## Combined high irradiance and heat stress and the leaf proteome of Cleopatra mandarin (Citrus reshni)

Cleopatra mandarin plants were held at 40°C with high light (1000 µmol photons m⁻² s⁻¹ for eight hours a day) for five days and their leaves compared with control plants. This rootstock tolerates drought but is sensitive to high temperature. Proteins were identified using the sweet orange protein database.

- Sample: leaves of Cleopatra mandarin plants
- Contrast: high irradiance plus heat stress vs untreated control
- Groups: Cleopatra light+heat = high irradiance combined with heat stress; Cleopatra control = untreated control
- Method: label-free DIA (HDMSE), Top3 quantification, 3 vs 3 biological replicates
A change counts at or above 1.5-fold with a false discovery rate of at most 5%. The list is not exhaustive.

Of 1386 proteins compared, 142 were higher and 179 lower in “Cleopatra light+heat” than in “Cleopatra control”.

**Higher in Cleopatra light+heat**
gene or accession,protein name,fold change,same direction in,q
XP_006478285.1,22.0 kDa heat shock protein,170-fold,3/3,4e-06
XP_006488309.1,17.4 kda class i heat shock protein-like,100-fold,3/3,1e-05
XP_006469964.1,"Small heat shock protein, chloroplastic",87-fold,3/3,4e-06
XP_006488270.1,17.4 kDa class I heat shock protein-like,70-fold,3/3,0.0007
XP_006465333.1,"26.5 kda heat shock protein, mitochondrial",52-fold,3/3,0.0004
XP_006488427.1,17.3 kDa class I heat shock protein-like,49-fold,3/3,0.0007
XP_006493186.1,"Small heat shock protein, chloroplastic isoform x1",43-fold,3/3,4e-06
XP_006474456.1,17.3 kda class ii heat shock protein-like,35-fold,3/3,1e-05
XP_006486883.1,"probable zinc metallopeptidase EGY3, chloroplastic",25-fold,3/3,0.0003
XP_024952535.1,Dna damage-repair/toleration protein drt102,22-fold,3/3,0.0003
XP_006480920.1,class I heat shock protein-like,21-fold,3/3,5e-05
XP_006486820.1,pathogenesis-related protein 1-like,21-fold,2/2,0.003
XP_006488422.1,17.3 kda class i heat shock protein-like,21-fold,3/3,0.0002
XP_006480586.1,"L-ascorbate peroxidase 2, cytosolic",19-fold,3/3,0.0007
XP_006473574.1,thioredoxin H1,18-fold,3/3,0.0002
XP_006490631.1,Heat shock protein 83,14-fold,3/3,0.0002
XP_006486450.1,18.1 kda class i heat shock protein-like,10-fold,3/3,0.0002
NP_001275812.1,ACC oxidase,10-fold,3/3,0.003
XP_006477653.1,Chaperone protein clpb1,7.6-fold,3/3,0.0002
XP_006469891.1,"Adp,atp carrier protein 3, mitochondrial",7.5-fold,3/3,0.0003
XP_006477255.1,Hsp70-hsp90 organizing protein 3-like,6.7-fold,3/3,0.0001
XP_006469183.2,"10 kDa chaperonin, mitochondrial",6-fold,3/3,0.02
XP_006476504.1,Heat shock protein 83-like,5.9-fold,3/3,0.009
XP_006490614.1,protein SGT1 homolog B,5.3-fold,3/3,0.004
XP_006467463.1,calcyclin-binding protein isoform X1,5.1-fold,3/3,0.004
XP_006481937.1,Protein dj-1 homolog d isoform x2,4.8-fold,3/3,0.005
XP_006474461.1,17.7 kDa class II heat shock protein,4.8-fold,3/3,0.03
XP_006478015.1,Probable glutathione s-transferase,4.7-fold,3/3,9e-05
XP_006484274.1,"Heat shock protein 90-5, chloroplastic",4.3-fold,3/3,0.0006
XP_006484235.1,Probable udp-arabinopyranose mutase 2,4.3-fold,3/3,0.002
XP_006481080.1,uncharacterized protein LOC102620461,4.2-fold,3/3,0.01
XP_006485192.1,"ferredoxin, root R-B1-like",4.2-fold,3/3,0.02
XP_006489465.1,"early light-induced protein 1, chloroplastic",4-fold,3/3,0.04
XP_006482689.1,"Chaperone protein clpb3, chloroplastic isoform x1",3.9-fold,3/3,0.0007
XP_006487844.1,Dnaj protein homolog anj1,3.9-fold,3/3,0.002
XP_006485903.1,Elongation factor 1-alpha,3.8-fold,3/3,0.0007
NP_001307000.1,Polygalacturonase inhibitor precursor,3.7-fold,3/3,0.02
XP_006478057.1,protein BOBBER 1,3.6-fold,3/3,0.005
XP_024949378.1,protein DJ-1 homolog B-like,3.5-fold,3/3,0.004
XP_006493553.1,thaumatin-like protein 1b,3.5-fold,3/3,0.02
XP_006492841.1,Activator of 90 kda heat shock protein atpase homolog,3.5-fold,3/3,0.001
XP_015381136.1,"Low quality protein, heat shock 70 kda protein",3.4-fold,3/3,0.001
XP_006487793.1,pathogenesis-related protein PR-4A,3.4-fold,3/3,0.03
XP_006474997.1,"Grpe protein homolog 2, mitochondrial isoform x3",3.4-fold,3/3,0.002
XP_006488022.1,S-adenosylmethionine synthase 3,3.4-fold,3/3,0.02
XP_006493693.1,uncharacterized protein LOC102610669 isoform X2,3.3-fold,3/3,0.007
XP_006479908.1,Glutathione s-transferase f6,3.2-fold,3/3,0.0009
XP_006488426.1,18.2 kDa class I heat shock protein,3-fold,3/3,0.03
XP_006479149.1,5-methyltetrahydropteroyltriglutamate--homocysteine methyltransferase 1-like,3-fold,3/3,0.002
XP_015387465.1,Probable nucleoredoxin 1 isoform x2,3-fold,3/3,0.01
XP_006491337.1,Cytochrome b5,3-fold,3/3,0.003
XP_006492150.1,"Chaperonin cpn60-2, mitochondrial",3-fold,3/3,0.0009
XP_015381228.1,"Low quality protein, protein dj-1 homolog b-like",2.9-fold,3/3,0.002
NP_001275834.1,Chitinase chi1 precursor,2.9-fold,3/3,0.01
XP_006484806.1,Peptidyl-prolyl cis-trans isomerase fkbp62,2.9-fold,3/3,0.003
XP_006464381.1,"10 kda chaperonin 2, chloroplastic",2.9-fold,3/3,0.006
XP_006472078.1,Luminal-binding protein 5 isoform x1,2.8-fold,3/3,0.004
XP_006489373.1,heat shock 70 kDa protein 8,2.8-fold,3/3,0.02
NP_001275858.1,Ethylene-induced esterase,2.8-fold,3/3,0.02
XP_006487788.1,pathogenesis-related protein PR-4-like,2.8-fold,3/3,0.02
XP_024953660.1,Gdsl esterase/lipase at5g55050,2.7-fold,3/3,0.009
XP_006477979.1,Probable glutathione s-transferase,2.7-fold,3/3,0.001
XP_006473673.1,Endoplasmin homolog,2.6-fold,3/3,0.001
XP_006484731.1,Probable glutathione s-transferase,2.5-fold,3/3,0.02
NP_001276072.1,Uncharacterized protein loc102629088,2.5-fold,3/3,0.0009
XP_006475658.1,Peroxiredoxin-2,2.5-fold,3/3,0.003
XP_006490248.1,Enolase-like isoform x2,2.5-fold,3/3,0.002
XP_006485696.1,uncharacterized protein LOC102623761 isoform X3,2.5-fold,3/3,0.006
XP_006473576.1,Cysteine proteinase cot44 isoform x2,2.5-fold,3/3,0.01
XP_006488950.1,"Rubisco large subunit-binding protein subunit beta, chloroplastic",2.5-fold,3/3,0.002
XP_006480546.1,Glutathione s-transferase l3-like,2.5-fold,3/3,0.01
XP_024955437.1,Uncharacterized protein loc112498572,2.5-fold,3/3,0.02
XP_006465548.1,Heat shock 70 kda protein 14,2.4-fold,3/3,0.007
XP_006493620.1,Protein dj-1 homolog b-like,2.4-fold,3/3,0.003
XP_006474428.1,eukaryotic initiation factor 4A-11 isoform X2,2.3-fold,3/3,0.05
XP_006477040.1,"ATP synthase subunit delta', mitochondrial",2.3-fold,3/3,0.007
XP_024952206.1,tetraketide alpha-pyrone reductase 1-like isoform X3,2.3-fold,3/3,0.02
XP_006472526.1,Glutathione transferase gst 23-like,2.2-fold,3/3,0.005
XP_006474693.1,"20 kda chaperonin, chloroplastic",2.2-fold,3/3,0.007
XP_006465381.1,"Monothiol glutaredoxin-s15, mitochondrial",2.2-fold,3/3,0.02
XP_006487489.1,Auxin-induced protein pcnt115,2.2-fold,3/3,0.008
XP_015388541.1,Auxin-induced protein pcnt115-like isoform x1,2.2-fold,3/3,0.01
XP_006485059.1,Calnexin homolog,2.1-fold,3/3,0.04
XP_006492896.1,Ankyrin repeat domain-containing protein 2b-like,2.1-fold,3/3,0.004
XP_006480857.1,"Ribulose bisphosphate carboxylase/oxygenase activase 2, chloroplastic",2.1-fold,3/3,0.001
XP_006472922.1,Alcohol dehydrogenase 1 isoform x1,2.1-fold,3/3,0.05
XP_006475645.1,"aspartate aminotransferase, cytoplasmic",2.1-fold,3/3,0.05
XP_006487020.1,Cyclase-like protein 1,2-fold,3/3,0.02
XP_006486779.1,"Heat shock 70 kda protein, mitochondrial",2-fold,3/3,0.004
XP_006475296.1,Histone h2a.6,2-fold,3/3,0.01
XP_006466930.1,peptidyl-prolyl cis-trans isomerase Pin1,1.9-fold,3/3,0.02
XP_006469016.1,Phosphoenolpyruvate carboxylase 2,1.9-fold,3/3,0.04
XP_006484457.1,Ubiquitin receptor rad23d-like,1.9-fold,3/3,0.03
XP_006491500.3,"Glucan endo-1,3-beta-glucosidase, acidic-like",1.9-fold,3/3,0.04
XP_006477263.1,Fam10 family protein at4g22670,1.9-fold,3/3,0.02
XP_006492256.1,uncharacterized protein LOC102631122,1.9-fold,3/3,0.02
XP_006467833.1,Clathrin light chain 1-like,1.9-fold,3/3,0.03
XP_006470414.1,5-methyltetrahydropteroyltriglutamate--homocysteine methyltransferase,1.8-fold,3/3,0.04
XP_006488046.1,Rubisco large subunit-binding protein subunit alpha,1.8-fold,3/3,0.005
XP_006483225.1,"Single-stranded dna-binding protein why1, chloroplastic",1.8-fold,3/3,0.05
XP_006494848.1,"homogentisate 1,2-dioxygenase",1.8-fold,3/3,0.02
XP_006474448.1,Aminopeptidase m1,1.8-fold,3/3,0.03
XP_006487996.1,"pheophorbide a oxygenase, chloroplastic",1.8-fold,3/3,0.04
XP_006483459.1,"Chaperone protein clpb4, mitochondrial",1.8-fold,3/3,0.05
XP_006487774.1,Flowering locus k homology domain isoform x1,1.8-fold,3/3,0.03
XP_006475782.1,Gtp-binding nuclear protein ran1b,1.8-fold,3/3,0.005
XP_006486398.1,"Ribulose bisphosphate carboxylase/oxygenase activase, chloroplastic isoform x2",1.7-fold,3/3,0.02
XP_006471255.1,Nascent polypeptide-associated complex subunit alpha-like protein 1,1.7-fold,3/3,0.02
XP_006483850.1,2-methylene-furan-3-one reductase-like,1.7-fold,3/3,0.04
XP_006478593.1,Endochitinase ep3-like,1.7-fold,3/3,0.02
XP_006472097.1,26s proteasome regulatory subunit 6a homolog,1.7-fold,3/3,0.04
XP_006489870.1,S-formylglutathione hydrolase,1.6-fold,3/3,0.02
XP_006489733.1,Malate dehydrogenase,1.6-fold,3/3,0.03
XP_006473745.1,T-complex protein 1 subunit beta,1.6-fold,3/3,0.05
XP_006464742.1,"3-deoxy-manno-octulosonate cytidylyltransferase, mitochondrial",1.6-fold,3/3,0.04
XP_024952550.1,"Low quality protein, uridine 5'-monophosphate synthase",1.6-fold,3/3,0.04
XP_006465900.1,Aldehyde dehydrogenase family 7 member b4,1.6-fold,3/3,0.04
XP_006481907.1,Enolase,1.6-fold,3/3,0.008
XP_006469141.1,Isoflavone reductase homolog pcber-like,1.6-fold,3/3,0.04
XP_006464229.1,Annexin d2,1.6-fold,3/3,0.03
XP_006486019.1,Glutathione s-transferase dhar2-like,1.6-fold,3/3,0.02
XP_006466586.1,Caffeoyl-coa o-methyltransferase-like,1.6-fold,3/3,0.02
XP_006470326.1,Carbonic anhydrase 2-like isoform x1,1.6-fold,3/3,0.02
XP_006475476.1,"Nucleosome assembly protein 1,3 isoform x2",1.5-fold,3/3,0.04
XP_006490495.1,Elongation factor 2,1.5-fold,3/3,0.03
XP_006469658.1,Uncharacterized protein loc102627224,1.5-fold,3/3,0.02

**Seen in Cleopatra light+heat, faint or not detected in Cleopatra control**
gene or accession,protein name,replicates detected
XP_015386988.1,uncharacterized protein LOC107177563,3/3
XP_006484020.1,"small heat shock protein, chloroplastic-like",3/3
XP_006475085.1,"reactive Intermediate Deaminase A, chloroplastic isoform X1",3/3
XP_006480930.1,laccase-7-like,3/3
XP_006470616.1,"chaperonin-like RbcX protein 2, chloroplastic",3/3
XP_006473246.1,patellin-3,3/3
XP_006487497.1,probable aldo-keto reductase 2,3/3
ndhK,"NAD(P)H-quinone oxidoreductase subunit K, chloroplastic",3/3
XP_006493301.1,actin-101,3/3
XP_006489578.1,basic 7S globulin-like,3/3
XP_024950002.1,NADP-dependent alkenal double bond reductase P2-like,3/3
XP_006490290.1,probable fructokinase-7,3/3
XP_006476219.1,uncharacterized protein LOC102612267 isoform X2,3/3
XP_006486356.1,aquaporin PIP1-5,3/3
XP_015385109.1,NADH-quinone oxidoreductase subunit B isoform X2,3/3
XP_006484061.1,adenylate kinase 4-like,3/3

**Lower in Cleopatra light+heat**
gene or accession,description,fold change,same direction in,q
XP_006466405.1,Probable xyloglucan endotransglucosylase/hydrolase protein 6,16-fold,3/3,0.0003
XP_006490094.2,21 kDa protein,14-fold,3/3,0.02
XP_006471636.1,Pectin acetylesterase 8,13-fold,3/3,0.0002
P49043,Vacuolar-processing enzyme,13-fold,3/3,0.0007
XP_006491364.1,"granule-bound starch synthase 1, chloroplastic/amyloplastic",12-fold,3/3,0.0007
XP_006469137.1,probable O-methyltransferase 3,10-fold,3/3,0.002
XP_006487137.1,glycine-rich RNA-binding protein-like,7.9-fold,2/2,0.0009
XP_024953233.1,uncharacterized protein LOC102611970 isoform X2,7.3-fold,3/3,0.007
XP_006474966.1,Glycerophosphodiester phosphodiesterase gdpdl3,6.9-fold,3/3,0.003
XP_006473782.1,"1,4-alpha-glucan-branching enzyme 1, chloroplastic/amyloplastic-like isoform X5",6.9-fold,3/3,0.0009
XP_006487337.1,probable cysteine protease RD19B,6.8-fold,3/3,0.0006
XP_006475009.1,"glucan endo-1,3-beta-glucosidase 12",6.7-fold,2/2,0.01
XP_006484538.1,Serine carboxypeptidase-like 35,6-fold,3/3,0.003
XP_006487422.1,peptidyl-prolyl cis-trans isomerase 1,5.9-fold,3/3,0.0005
XP_006482850.1,Uncharacterized protein loc102610407,5.9-fold,3/3,0.01
XP_006485587.1,Serine carboxypeptidase-like,5.6-fold,3/3,0.0006
XP_006489307.1,basic 7S globulin-like,5.5-fold,3/3,0.02
XP_006487431.1,Probable amidase at4g34880,5.5-fold,3/3,0.0009
XP_006466502.1,Subtilisin-like protease sbt1.7,5.5-fold,3/3,0.03
XP_006492439.1,Pectin acetylesterase 6-like,5.3-fold,3/3,0.002
XP_006473573.1,Beta-galactosidase 5 isoform x2,5.2-fold,3/3,0.001
XP_006467672.1,Gdsl esterase/lipase at5g45910,5.2-fold,3/3,0.01
XP_006470436.1,L-ascorbate oxidase-like,4.9-fold,3/3,0.002
XP_006469590.1,GDSL esterase/lipase At2g04570-like,4.9-fold,3/3,0.04
XP_006494578.1,Caffeic acid 3-o-methyltransferase-like,4.7-fold,3/3,0.005
XP_006483510.1,aspartyl protease family protein At5g10770-like,4.7-fold,3/3,0.01
XP_006492904.1,"Oxygen-dependent coproporphyrinogen-iii oxidase, chloroplastic isoform x2",4.7-fold,3/3,0.02
XP_006480359.1,40s ribosomal protein s3a,4.7-fold,3/3,0.02
XP_006475035.1,Aspartic proteinase a1,4.1-fold,3/3,0.001
XP_006485768.1,Protein aspartic protease in guard cell 1,4-fold,3/3,0.001
XP_015382738.1,probable O-methyltransferase 3,3.9-fold,3/3,0.006
XP_006490742.1,Beta-glucosidase 44-like,3.9-fold,3/3,0.04
XP_006477708.1,Udp-arabinopyranose mutase 3,3.6-fold,3/3,0.01
XP_006488930.1,Tubulin alpha-1 chain,3.6-fold,3/3,0.05
XP_006470286.1,Glutaredoxin-like,3.5-fold,3/3,0.007
XP_006483511.1,Aspartyl protease family protein at5g10770,3.5-fold,3/3,0.02
XP_006490393.1,tubulin beta-1 chain,3.5-fold,3/3,0.03
XP_006473584.1,Cysteine proteinase 15a-like,3.5-fold,3/3,0.003
XP_006480804.1,Actin,3.4-fold,3/3,0.02
XP_006491433.1,Cathepsin b-like protease 2 isoform x1,3.4-fold,3/3,0.003
NP_001306992.1,Protein trichome birefringence-like 38 precursor,3.4-fold,3/3,0.01
NP_001275874.1,"beta-fructofuranosidase, soluble isoenzyme I-like",3.3-fold,3/3,0.05
XP_024958666.1,S-adenosylmethionine synthase,3.2-fold,3/3,0.03
XP_024950001.1,2-alkenal reductase (NADP(+)-dependent)-like,3.2-fold,3/3,0.01
XP_006466861.1,Peroxidase 72,3.1-fold,3/3,0.004
XP_006474917.1,"30s ribosomal protein s10, chloroplastic",3.1-fold,3/3,0.002
XP_006470731.1,Serine--glyoxylate aminotransferase,3.1-fold,3/3,0.0009
XP_006488293.1,Osmotin-like protein,3.1-fold,3/3,0.02
XP_006489296.1,Basic 7s globulin-like,3-fold,3/3,0.006
XP_006466136.1,"3-oxoacyl-acyl-carrier-protein synthase II, chloroplastic-like",3-fold,3/3,0.01
XP_006489724.1,Uncharacterized protein loc102630000,2.9-fold,3/3,0.006
XP_006489328.1,"Glucose-1-phosphate adenylyltransferase large subunit 3, chloroplastic/amyloplastic",2.9-fold,3/3,0.003
XP_024950574.1,Berberine bridge enzyme-like 21,2.9-fold,3/3,0.02
XP_006476962.1,Gdsl esterase/lipase at3g48460,2.9-fold,3/3,0.03
XP_006473327.1,alpha-amylase,2.9-fold,3/3,0.05
XP_006470332.1,peroxidase P7-like,2.9-fold,3/3,0.005
XP_006476605.1,60S ribosomal protein L34,2.9-fold,3/3,0.005
XP_006464208.1,"Glucan 1,3-beta-glucosidase a-like",2.8-fold,3/3,0.005
XP_006473427.1,"30s ribosomal protein s9, chloroplastic",2.8-fold,3/3,0.02
XP_006475148.1,uncharacterized protein LOC102609098,2.8-fold,3/3,0.004
XP_006473275.1,Cysteine proteinase rd21a,2.8-fold,3/3,0.003
XP_006469451.1,Fasciclin-like arabinogalactan protein 2,2.8-fold,3/3,0.003
XP_006486988.1,Uncharacterized protein loc102627881,2.8-fold,3/3,0.007
NP_001275826.1,Cysteine protease cp precursor,2.8-fold,3/3,0.001
psbC,Photosystem II CP43 reaction center protein,2.7-fold,3/3,0.004
XP_006473758.1,"Atp-dependent zinc metalloprotease ftsh, chloroplastic",2.7-fold,3/3,0.005
XP_006480336.1,Pectin acetylesterase 10-like,2.7-fold,3/3,0.03
XP_006472233.1,Uncharacterized protein loc102631030,2.7-fold,3/3,0.01
XP_006474161.1,Probable xyloglucan endotransglucosylase/hydrolase protein 23,2.7-fold,3/3,0.02
XP_006493666.2,Dna damage-repair/toleration protein drt100-like,2.7-fold,3/3,0.04
XP_006492082.1,Uncharacterized protein loc102621535,2.6-fold,3/3,0.04
XP_006469385.1,Glyoxylate/succinic semialdehyde reductase 1 isoform x1,2.6-fold,3/3,0.02
XP_006484802.1,"Probable glucan endo-1,3-beta-glucosidase a6",2.6-fold,3/3,0.04
XP_006474559.1,Pectinesterase,2.5-fold,3/3,0.01
XP_006494720.1,"Linoleate 13s-lipoxygenase 2-1, chloroplastic",2.5-fold,3/3,0.003
XP_006487045.1,Caffeoyl-coa o-methyltransferase,2.5-fold,3/3,0.02
XP_006466732.1,Probable xaa-pro aminopeptidase p isoform x1,2.5-fold,3/3,0.005
XP_006492369.1,Long chain acyl-coa synthetase 1,2.5-fold,3/3,0.01
XP_006483938.1,Glutamate--glyoxylate aminotransferase 2,2.4-fold,3/3,0.0009
XP_006470179.1,expansin-like B1,2.4-fold,3/3,0.05
XP_006482555.1,Aldose 1-epimerase-like,2.4-fold,3/3,0.005
XP_006469215.1,Pectinesterase,2.4-fold,3/3,0.03
XP_006484686.1,protein CDI,2.4-fold,3/3,0.01
XP_024951727.1,"D-3-phosphoglycerate dehydrogenase 3, chloroplastic-like",2.4-fold,3/3,0.04
XP_006488528.1,Peptidyl-prolyl cis-trans isomerase cyp20-1,2.3-fold,3/3,0.01
XP_006467770.1,"30s ribosomal protein s5, chloroplastic",2.3-fold,3/3,0.009
XP_006482576.1,tubulin alpha-2 chain isoform X1,2.3-fold,3/3,0.03
petB,Cytochrome b6,2.3-fold,3/3,0.004
XP_006474142.1,Xylose isomerase,2.3-fold,3/3,0.03
XP_006482038.2,"Psbp domain-containing protein 6, chloroplastic",2.3-fold,3/3,0.03
XP_024952331.1,"Low quality protein, uncharacterized protein loc102608211",2.3-fold,3/3,0.005
XP_006481986.1,"Magnesium-protoporphyrin ix monomethyl ester oxidative cyclase, chloroplastic",2.3-fold,3/3,0.03
XP_006487572.1,uncharacterized protein At4g14100-like,2.2-fold,2/2,0.03
XP_006486648.1,expansin-like A1,2.2-fold,3/3,0.02
XP_006475531.1,12-oxophytodienoate reductase 3,2.2-fold,3/3,0.01
XP_015381399.1,gamma-glutamyl hydrolase 1-like isoform X4,2.2-fold,3/3,0.05
XP_006487370.1,Probable beta-d-xylosidase 5,2.1-fold,3/3,0.02
XP_006494826.1,"D-3-phosphoglycerate dehydrogenase 2, chloroplastic-like",2.1-fold,3/3,0.03
XP_006466354.1,40s ribosomal protein s3-3,2.1-fold,3/3,0.02
XP_006473233.1,"Atp synthase subunit delta, chloroplastic",2.1-fold,3/3,0.03
XP_006487078.1,Probable carboxylesterase 12,2.1-fold,3/3,0.05
XP_006479048.1,Apyrase 2,2.1-fold,3/3,0.01
XP_006474400.1,bifunctional purple acid phosphatase 26,2.1-fold,3/3,0.02
XP_006467989.1,"Thiamine thiazole synthase 2, chloroplastic",2.1-fold,3/3,0.03
XP_006479363.1,"Protein tic 62, chloroplastic-like isoform x1",2.1-fold,3/3,0.02
XP_006478910.1,probable NADH dehydrogenase ubiquinone 1 alpha subcomplex subunit 12,2-fold,3/3,0.02
XP_006477999.1,"Photosystem ii 10 kda polypeptide, chloroplastic",2-fold,3/3,0.05
XP_015387348.1,Uncharacterized protein loc107177670,2-fold,3/3,0.006
XP_024955155.1,Protein hothead-like isoform x5,2-fold,3/3,0.02
XP_006476150.1,Burp domain protein rd22,2-fold,3/3,0.03
XP_006468980.1,"Atp-dependent zinc metalloprotease ftsh 2, chloroplastic isoform x1",2-fold,3/3,0.009
XP_006465903.1,Subtilisin-like protease sbt1.4,2-fold,3/3,0.01
XP_015385397.1,"Pgr5-like protein 1a, chloroplastic isoform x1",2-fold,3/3,0.04
XP_006492675.1,Peroxidase a2,2-fold,3/3,0.03
XP_006479844.1,Peroxidase 3,2-fold,3/3,0.01
XP_006481614.1,"33 kda ribonucleoprotein, chloroplastic",2-fold,3/3,0.02
XP_006467433.1,"Atp synthase gamma chain, chloroplastic",2-fold,3/3,0.03
XP_006490909.1,"Transketolase, chloroplastic",2-fold,3/3,0.03
XP_006477967.1,(s)-2-hydroxy-acid oxidase glo1,2-fold,3/3,0.04
XP_006491647.1,"Rhodanese-like domain-containing protein 14, chloroplastic isoform x1",2-fold,3/3,0.03
XP_006494804.1,peroxidase A2-like,2-fold,3/3,0.02
psbA,Photosystem II protein D1,1.9-fold,3/3,0.003
XP_006490370.1,Membrane steroid-binding protein 2,1.9-fold,3/3,0.01
XP_006474557.1,Probable pectinesterase/pectinesterase inhibitor 12,1.9-fold,3/3,0.03
psbE,Cytochrome b559 subunit alpha,1.9-fold,3/3,0.004
XP_006465389.2,"Cytochrome c1-2, heme protein, mitochondrial-like",1.9-fold,3/3,0.02
XP_006489371.1,Primary amine oxidase 2-like,1.9-fold,3/3,0.01
XP_006478435.1,Probable lrr receptor-like serine/threonine-protein kinase at4g36180,1.9-fold,3/3,0.01
psbB,Photosystem II CP47 reaction center protein,1.9-fold,3/3,0.003
XP_015387503.1,"ATP-dependent Clp protease proteolytic subunit 2, mitochondrial",1.9-fold,3/3,0.05
XP_006470350.1,"Peptidyl-prolyl cis-trans isomerase cyp38, chloroplastic isoform x1",1.9-fold,3/3,0.02
XP_006486727.1,Glycerate dehydrogenase,1.9-fold,3/3,0.008
XP_006477466.1,"Chlorophyll a-b binding protein p4, chloroplastic",1.9-fold,3/3,0.02
XP_006468997.1,phospholipase A1-IIdelta,1.8-fold,3/3,0.03
XP_024958163.1,"Protein plastid transcriptionally active 16, chloroplastic",1.8-fold,3/3,0.03
XP_006469814.1,"Cytochrome b6-f complex iron-sulfur subunit, chloroplastic",1.8-fold,3/3,0.009
XP_006476776.1,"1-deoxy-D-xylulose 5-phosphate reductoisomerase, chloroplastic",1.8-fold,3/3,0.02
XP_006471940.1,histone H2AX,1.8-fold,3/3,0.03
XP_006479722.1,"Chloroplast stem-loop binding protein of 41 kda a, chloroplastic",1.8-fold,3/3,0.02
XP_006484530.1,"Porphobilinogen deaminase, chloroplastic",1.8-fold,3/3,0.04
XP_006480355.1,aspartic proteinase-like,1.7-fold,3/3,0.05
XP_006472237.1,"Psbp domain-containing protein 1, chloroplastic isoform x1",1.7-fold,3/3,0.05
XP_006468677.1,Alpha-galactosidase 1-like isoform x1,1.7-fold,3/3,0.04
XP_006486329.1,"Chlorophyll a-b binding protein cp29.3, chloroplastic",1.7-fold,3/3,0.02
XP_006488120.1,Beta-galactosidase 8,1.7-fold,3/3,0.04
XP_006488972.1,"Ketol-acid reductoisomerase, chloroplastic",1.7-fold,3/3,0.04
XP_006482120.1,Glutamine synthetase nodule isozyme,1.7-fold,3/3,0.04
XP_006481924.1,"Peptidyl-prolyl cis-trans isomerase fkbp16-4, chloroplastic",1.7-fold,3/3,0.04
XP_006469685.1,"Aconitate hydratase, cytoplasmic isoform x1",1.7-fold,3/3,0.01
atpE,"ATP synthase epsilon chain, chloroplastic",1.7-fold,3/3,0.04
THI1,"Thiamine thiazole synthase, chloroplastic",1.6-fold,3/3,0.02
NP_001275854.1,"Glucose-1-phosphate adenylyltransferase small subunit 2, chloroplastic-like",1.6-fold,3/3,0.02
XP_006480324.1,Rhicadhesin receptor,1.6-fold,3/3,0.04
XP_006478298.1,"Chlorophyll a-b binding protein cp26, chloroplastic",1.6-fold,3/3,0.01
atpB,"ATP synthase subunit beta, chloroplastic",1.6-fold,3/3,0.02
atpA,"ATP synthase subunit alpha, chloroplastic",1.6-fold,3/3,0.01
XP_006487939.1,60s ribosomal protein l10a-3,1.6-fold,3/3,0.05
XP_006484100.1,"Chlorophyll a-b binding protein, chloroplastic",1.5-fold,3/3,0.02
XP_006486895.1,Serine carboxypeptidase-like 18 isoform x2,1.5-fold,3/3,0.04
XP_006493629.1,Endochitinase ep3-like,1.5-fold,3/3,0.04

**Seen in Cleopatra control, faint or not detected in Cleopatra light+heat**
gene or accession,protein,replicates detected
XP_006469925.1,60S ribosomal protein L14-1-like,3/3
XP_024953268.1,eukaryotic initiation factor 4A-2 isoform X1,3/3
XP_006466815.1,putative glucose-6-phosphate 1-epimerase,3/3
XP_024955499.1,ubiquitin-conjugating enzyme E2 28 isoform X3,3/3
XP_006495438.3,"cysteine proteinase inhibitor 6-like, partial",3/3
XP_006467448.1,peroxisomal (S)-2-hydroxy-acid oxidase-like isoform X1,3/3
XP_024950761.1,"ruBisCO large subunit-binding protein subunit alpha, chloroplastic-like",3/3
XP_024956501.1,"LOW QUALITY PROTEIN, aspartyl protease family protein At5g10770",3/3
XP_006486757.1,subtilisin-like protease SBT1.6,3/3
XP_006468946.1,probable xyloglucan endotransglucosylase/hydrolase protein 5,3/3
XP_006488483.1,uncharacterized protein LOC102611033,3/3
XP_024952735.1,probable aldo-keto reductase 1 isoform X2,3/3
XP_006468893.1,alpha-mannosidase At3g26720-like,3/3
XP_006479993.1,60S ribosomal protein L18-2,3/3
XP_006467485.1,60S ribosomal protein L18a isoform X1,3/3
XP_006490701.1,non-functional NADPH-dependent codeinone reductase 2-like,3/3
XP_006474154.1,probable xyloglucan endotransglucosylase/hydrolase protein 23,3/3
XP_006466549.1,ADP-ribosylation factor 1,3/3
XP_006485968.1,glutathione S-transferase L3,3/3

Small heat shock proteins dominate the increases, led by the 22 kDa HSP, with HSP83, chloroplast HSP90-5, ClpB1 and mitochondrial chaperonin 10 also up. Pathogenesis-related proteins PR-1 and PR-4 and the ethylene biosynthesis enzyme ACC oxidase rise too. Decreases include cell-wall enzymes (xyloglucan endotransglucosylase, pectin acetylesterases, GDSL esterases) and starch synthesis enzymes.